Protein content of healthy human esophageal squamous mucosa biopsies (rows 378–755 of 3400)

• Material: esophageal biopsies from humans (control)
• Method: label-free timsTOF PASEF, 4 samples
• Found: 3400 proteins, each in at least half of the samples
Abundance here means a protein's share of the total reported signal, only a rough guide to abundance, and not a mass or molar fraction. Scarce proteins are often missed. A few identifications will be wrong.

Rank,Gene,Share (ppm)
378,ERMP1,490
379,ADH7,490
380,RACK1,490
381,ABCC1,490
382,KRT18,490
383,VDAC3,490
384,ATP1A1,480
385,DNAJB1,480
386,MYL6,480
387,FAM114A1,480
388,TXNDC17,470
389,GFUS,470
390,FKBP1A,470
391,ALYREF,470
392,RPL21,470
393,COL7A1,460
394,VAT1,460
395,MOGS,460
396,SMC3,460
397,HLA-A,460
398,SCP2,460
399,CCT5,450
400,ANXA4,450
401,SPTBN2,450
402,UQCRB,450
403,TAX1BP3,450
404,PRELP,440
405,CAPN1,440
406,RAB10,440
407,CAPZA1,440
408,VPS18,440
409,TMOD3,430
410,GCN1,430
411,SRRM2,430
412,COX4I1,430
413,RPS26,430
414,PGAM1,430
415,RPS15A,430
416,CORO1A,430
417,CCT3,420
418,IL36A,420
419,RPL23,420
420,EIF2S1,420
421,SCARB2,420
422,NAP1L1,420
423,CAST,420
424,GSTK1,410
425,RPL32,410
426,PRKCSH,410
427,YWHAQ,410
428,MSN,410
429,RPS9,410
430,RANGAP1,410
431,RPS20,400
432,HNRNPAB,400
433,SDHA,400
434,MTHFD1,400
435,HNRNPF,400
436,RPL10,400
437,RBM3,400
438,SLC25A5,400
439,FGB,400
440,PCBP2,400
441,LTA4H,400
442,IDH1,400
443,TRIM28,400
444,HINT1,390
445,EWSR1,390
446,CES2,390
447,H1-0,390
448,HDGF,390
449,EPS8L2,390
450,MYH14,390
451,ZNF638,390
452,SMC1A,390
453,GANAB,390
454,NDUFA10,380
455,CCT4,380
456,GOLM1,380
457,EIF3D,380
458,PRKG1,380
459,GALK1,380
460,COX5B,380
461,CSPG4,380
462,PHGDH,380
463,FASN,380
464,EIF4A3,380
465,RPS15,380
466,PTPA,380
467,KRT75,380
468,DSC3,380
469,IGLL5,380
470,MT-CO2,370
471,ARPC3,370
472,CDC42,370
473,SSBP1,370
474,USP13,370
475,SNX2,370
476,CS,370
477,NIPSNAP1,370
478,SRSF1,370
479,UBE2N,370
480,ERO1A,370
481,NCCRP1,360
482,HNRNPH1,360
483,CPS1,360
484,ECH1,360
485,RPS5,360
486,CHMP4B,360
487,TMEM109,360
488,ZC3H18,360
489,YWHAH,360
490,FKBP4,360
491,RPL28,360
492,SRP14,360
493,ATP2A2,350
494,CROCC,350
495,CNN1,350
496,ETFA,350
497,ACADVL,350
498,SNRPD2,350
499,MYO5C,350
500,PABPC1,350
501,CTNND1,350
502,STIP1,350
503,PRDX3,340
504,CGN,340
505,ITGA2,340
506,XRCC5,340
507,RAB6A,340
508,TNS2,340
509,KRT73,340
510,YARS1,340
511,DDX5,340
512,SPINK5,330
513,CD44,330
514,ARHGEF16,330
515,TGFBI,330
516,OBSCN,330
517,VPS25,330
518,TRIM25,330
519,CBX3,330
520,LMOD1,330
521,KRT76,330
522,RPN1,330
523,MAPK1,330
524,NSFL1C,330
525,MAOA,330
526,HOOK3,330
527,CNTRL,330
528,BAG6,320
529,RPL27A,320
530,RAB5C,320
531,COPB2,320
532,PSMD4,320
533,SLC9A1,320
534,TPD52L2,320
535,PYCARD,320
536,DAZAP1,320
537,ETFB,320
538,UFM1,320
539,ATP6V1E1,320
540,HSPA2,320
541,KBTBD11,320
542,ILF2,320
543,PSMD2,310
544,COX6C,310
545,RAB1B,310
546,EPPK1,310
547,HEPH,310
548,KHSRP,310
549,EIF3A,310
550,ITPRID2,310
551,SQOR,310
552,COL6A1,310
553,PSMA2,310
554,SERPINB13,310
555,NAMPT,310
556,ACTR2,310
557,TACC2,310
558,TGFB1I1,310
559,CLIC3,310
560,CTNNA2,310
561,PSMC1,310
562,LCP1,310
563,SNRPE,310
564,CA2,310
565,CCT7,300
566,EPS8L1,300
567,CRYBG1,300
568,SERPINB2,300
569,PDIA4,300
570,COL6A3,300
571,MVP,300
572,PSME2,300
573,VASP,300
574,ACIN1,300
575,WDR1,300
576,NAP1L4,300
577,DNPEP,300
578,HNMT,300
579,ATP5ME,300
580,SBDS,300
581,TXNL1,300
582,SRSF3,300
583,HSPA4,300
584,CDC37,300
585,IGHG4,290
586,FCGBP,290
587,HMGCL,290
588,RPL9,290
589,ARCN1,290
590,FUS,290
591,NAGK,290
592,PSMC3,290
593,DLST,290
594,NDUFA8,290
595,H2AZ2,290
596,CNDP2,290
597,GLUD1,290
598,TPD52,290
599,SND1,290
600,DNAJC9,290
601,COL15A1,290
602,UGGT1,280
603,ECHDC2,280
604,H1-1,280
605,TTR,280
606,MCM4,280
607,PSMA1,280
608,SEPTIN2,280
609,APOB,280
610,CCT6B,280
611,ALDH4A1,280
612,MAP7D1,280
613,ACO2,280
614,MYH11,280
615,RAB14,280
616,VPS4B,280
617,EDF1,280
618,PSMC2,280
619,GIPC1,280
620,EPN2,270
621,SUB1,270
622,DDX17,270
623,KRT3,270
624,TXNDC5,270
625,TESC,270
626,FUBP1,270
627,PGLS,270
628,TLN2,270
629,RBM14,270
630,TAF15,270
631,TUBA4A,270
632,STOML2,270
633,FOXK1,270
634,ATP1B3,270
635,HEBP2,270
636,EML2,270
637,PSMB4,270
638,ATP5MG,270
639,LCN2,260
640,TIMM44,260
641,MFSD10,260
642,VAPA,260
643,CTNNB1,260
644,FAU,260
645,RAB2A,260
646,SNRPD3,260
647,EIF4B,260
648,CAVIN1,260
649,EIF6,260
650,GOLGA5,260
651,IMMT,260
652,DNAJC13,260
653,SH3BGRL,260
654,ACAT1,260
655,BCAP31,250
656,KHDRBS1,250
657,IQCE,250
658,RANBP3,250
659,SERPINB9,250
660,AKR1B10,250
661,TOMM22,250
662,EPRS1,250
663,ABI3BP,250
664,ACTN1,250
665,LMNB2,250
666,TOM1,250
667,SERPINA3,250
668,SMG8,250
669,KRT83,250
670,OGDH,250
671,RANBP1,250
672,TNS1,250
673,PGM2,250
674,PLEC,250
675,SLC25A11,250
676,LASP1,250
677,ANXA3,250
678,PNP,250
679,SPTBN1,240
680,HSD17B4,240
681,TRA2B,240
682,DYNC1I2,240
683,AHCY,240
684,LGALS4,240
685,DYNC1H1,240
686,EEA1,240
687,UBE2L3,240
688,CAPRIN1,240
689,FLNB,240
690,ANXA11,240
691,G3BP1,240
692,STXBP2,240
693,PDAP1,240
694,CPSF7,240
695,ZNF469,240
696,SPEN,240
697,ARPC5L,240
698,EFL1,240
699,FAM83H,240
700,SARNP,240
701,CTSB,240
702,CYB5R3,240
703,CORO1C,240
704,EIF1AX,230
705,ACADS,230
706,SERPINB6,230
707,TJP2,230
708,PAICS,230
709,SPINT1,230
710,LAMA2,230
711,SPTA1,230
712,RPN2,230
713,PDHB,230
714,IDH2,230
715,B2M,230
716,GOT2,230
717,TRIM16,230
718,ATP6V1G1,230
719,TNXB,230
720,COASY,230
721,TPM4,230
722,POGLUT3,230
723,ARPC5,220
724,MARCKS,220
725,SSR1,220
726,TPPP3,220
727,ADRM1,220
728,PDLIM5,220
729,OSBP,220
730,SUCLG1,220
731,IFI16,220
732,PSMA5,220
733,GYG1,220
734,MAPRE1,220
735,SLC4A1,220
736,LMO7,220
737,FARSB,220
738,RAB1A,220
739,SEC31A,220
740,FARSA,220
741,LUC7L2,220
742,ABCE1,220
743,GSR,220
744,SOD2,220
745,A2M,210
746,RPL30,210
747,RHOA,210
748,COX5A,210
749,ANXA10,210
750,RNASE3,210
751,ALCAM,210
752,DCTN2,210
753,USP5,210
754,ANK3,210
755,SUCLA2,210